Title: Adarb1 Double-stranded RNA-specific editase 1, Mus musculus

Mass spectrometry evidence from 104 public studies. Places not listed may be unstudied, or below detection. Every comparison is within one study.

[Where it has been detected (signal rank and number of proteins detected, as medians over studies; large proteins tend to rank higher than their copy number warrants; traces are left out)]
IMG microglial cells | #1300 of 8100 (1 study)
forebrain excitatory neurons | #1300 of 4700 (1 study)
primary myoblasts | #1600 of 6000 (1 study)
Hepa 1-6 cells | #2000 of 7800 (1 study)
quadriceps muscle | #1600 of 4000 (1 study)
thoracic aorta | #2400 of 7900 (1 study)
Th2 cells | #2400 of 7200 (2 studies, 2000 to 2700)
liver endothelial cells | #1900 of 4100 (1 study)
bEnd.3 cells | #2300 of 5300 (2 studies, 2200 to 2300)
MIN6 cells | #2800 of 8300 (1 study)
mini-oocytes | #2700 of 6000 (1 study)
olfactory bulb | #2600 of 5200 (2 studies, 1500 to 3700)
thalamus | #3400 of 8800 (1 study)
Th17 cells | #2000 of 3100 (1 study)
cerebellum | #2900 of 6000 (5 studies, 2500 to 3200)
activated CD4+ T cells | #2600 of 4600 (2 studies, 2200 to 3100)
LM3 cells | #3000 of 5800 (1 study)
muscle stem cells | #3000 of 5800 (2 studies, 2800 to 3200)
GT1-7 cells | #2700 of 4200 (1 study)
glomerulus | #3400 of 6300 (1 study)
CD8+ T cells | #3900 of 7800 (2 studies, 3500 to 4200)
embryonic fibroblasts | #4000 of 8200 (5 studies, 3000 to 5600)
spermatocytes | #3800 of 7000 (1 study)
lung fibroblasts | #3900 of 7100 (1 study)
hypothalamus | #3800 of 6300 (5 studies, 2000 to 4700)
fibroblasts | #3800 of 6400 (2 studies, 2600 to 4900)
peritoneal macrophages | #4000 of 6800 (1 study)
retina | #3800 of 6100 (5 studies, 2900 to 4400)
brain | #4300 of 7500 (11 studies, middle half 3900 to 4600)
cancer-associated fibroblasts | #3800 of 5500 (1 study)
BV-2 cells | #4300 of 7100 (2 studies, 3100 to 5500)
spermatogonia | #4400 of 7300 (1 study)
cortical neurons | #4000 of 6000 (3 studies, 3300 to 4200)
lung | #4800 of 8400 (3 studies, 4200 to 6500)
lymph node T cells | #4400 of 7000 (1 study)
Neuro-2a cells | #4400 of 7200 (2 studies, 3700 to 5200)
pancreatic islets | #4900 of 8500 (2 studies, 3800 to 5900)
cerebral cortex | #4400 of 6900 (6 studies, 3300 to 5000)
podocytes | #4700 of 7400 (1 study)
microglia | #4700 of 7200 (2 studies, 4600 to 4800)
kidney glomerulus | #5200 of 8800 (1 study)
dorsal root ganglion | #5300 of 8800 (2 studies, 5000 to 5600)
hippocampus | #5100 of 7900 (2 studies, 4700 to 5400)
liver | #5300 of 8600 (3 studies, 3100 to 5400)
kidney | #5900 of 11000 (1 study)
brain endothelial cells | #5000 of 7200 (1 study)
glomeruli | #5900 of 9700 (1 study)
visceral adipose tissue | #5600 of 8700 (1 study)
subcutaneous adipose tissue | #5700 of 8700 (1 study)
brown adipose tissue | #5500 of 7900 (1 study)
primary neurons | #5900 of 9200 (1 study)

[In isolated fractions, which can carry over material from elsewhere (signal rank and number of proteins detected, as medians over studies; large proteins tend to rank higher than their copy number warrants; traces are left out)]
forebrain excitatory neurons, nucleus | #350 of 2100 (1 study)
brain, nucleus | #460 of 3100 (1 study)
brain, pericentric heterochromatin | #460 of 2800 (1 study)
embryonic stem cells, chromatin | #2000 of 7900 (1 study)

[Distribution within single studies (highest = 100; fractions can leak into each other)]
cerebellum 100, cerebral cortex 57, hippocampus 45
brain 100, liver 61, kidney 46
fractions of neural stem cells: nucleus 100, cytosol 32, whole 28
cerebellum 100, tectum 66, olfactory bulb 65, striatum 45, down to septum 30

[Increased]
B cells purified from lymph nodes of adult C57BL/6 mice; anti-IgM + anti-CD40 + IL-4 (40 h) vs naive: quantified only in IgM + CD40 + IL-4 (n=3)
B cells purified from lymph nodes of adult C57BL/6 mice; anti-IgM + IL-4 (40 h) vs naive: quantified only in IgM + IL-4 (n=3)
primary CD4+ T cells from mice transduced with an empty vector; CD3/CD28 activation for 48 h vs non-stimulated, empty vector: 2.4× (n=4)
CD8+ T cells from wild-type mice; CD3/CD28 stimulation for 48 h vs not stimulated, Foxk1 knockout: quantified only in KO 48 h (n=4)
mouse embryonic fibroblasts and early iPSC colonies during reprogramming with Yamanaka factors; day 3 vs day 0 of reprogramming, CYLD-deficient: 4.9× (n=3)
mouse embryonic fibroblast (MEF) cells; osmotic stress (sucrose 450 mosm/L, 24 h) vs control medium, both Bpgm knockdown: 2.5× (n=5)
sorted male germ cells from mouse testis; round spermatids vs late diplotene spermatocytes: 9.4× (n=3)
sorted male germ cells from mouse testis; zygotene vs leptotene spermatocytes: 2.9× (n=3)

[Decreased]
splenic CD23+ B cells from mice, purified and stimulated in vitro; TLR9 ligand added vs none, in wild-type B cells stimulated with anti-IgM and anti-CD40: 2.2× (n=4)
splenic CD23+ B cells from mice, purified and stimulated in vitro; TLR9 ligand added vs none, in Rock1 knockout B cells stimulated with anti-IgM and anti-CD40: 2.2× (n=4)
in vitro activated cytotoxic T lymphocytes from mouse, maintained in IL-2; cycloheximide vs none, during 4.5 h anti-CD3 restimulation, wild type: 1.8× (n=4)
cultured dorsal root ganglion explants of adult wild-type mice; oxaliplatin (50 uM, 48 h) vs vehicle: 1.7× (n=4)
cultured dorsal root ganglion explants of adult wild-type mice; oxaliplatin (25 uM, 48 h) vs vehicle: 1.6× (n=4)
mouse EPP2 pancreatic cancer cells with doxycycline-induced Cas9; 50 nM rapamycin (40 h) vs DMSO in Elp3 knockout cells: 1.5× (n=5)
pancreatic islets of female mice; beta-cell Vps41 knockout vs floxed control: 2.4× (n=3)
sorted male germ cells from mouse testis; early diplotene vs late pachytene spermatocytes: 4.4× (n=3)

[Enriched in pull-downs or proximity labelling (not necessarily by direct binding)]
biotin-labeled proteins enriched from mouse cerebellum after in vivo photo-proximity labeling with GRID2 nanobody Nb381-DBF and labeling reagent 2; light irradiation (50 mA) vs 0 mA: 2.4× (n=2)
RNA pull-downs from nuclear extract of mouse NSC-34 cells; Malat1 fragment 1 pull-down vs control RNA pull-down: 2.5× (n=2)
RNA pull-downs from nuclear extract of mouse NSC-34 cells; Malat1 fragment 2 pull-down vs control RNA pull-down: 2.3× (n=2)
RNA pull-downs from nuclear extract of mouse NSC-34 cells; Malat1 fragment 5 pull-down vs control RNA pull-down: 2.7× (n=2)
RNA pull-downs from nuclear extract of mouse NSC-34 cells; Malat1 fragment 8 pull-down vs control RNA pull-down: 2.4× (n=2); this study has 2 more such comparisons
streptavidin pull-downs with biotinylated RNA oligonucleotides from lysate of mouse NSC-34 cells; Biotin-pd7SK pull-down vs scrambled Biotin-scr control: 15× (n=3)

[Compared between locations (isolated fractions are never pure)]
Mus musculus; cerebellum vs frontal cortex: 2.6× higher (n=8)
Mus musculus; cTECs vs mTECs: 1.8× higher (n=3)
Mus musculus; kidney vs brain: 2.2× lower (n=2)
Mus musculus; liver vs brain: 1.7× lower (n=2)
mouse neural stem cells; nucleus vs whole cell input: 3.6× higher (n=4)
mouse neural stem cells; nucleus vs cytosol: 3.1× higher (n=4)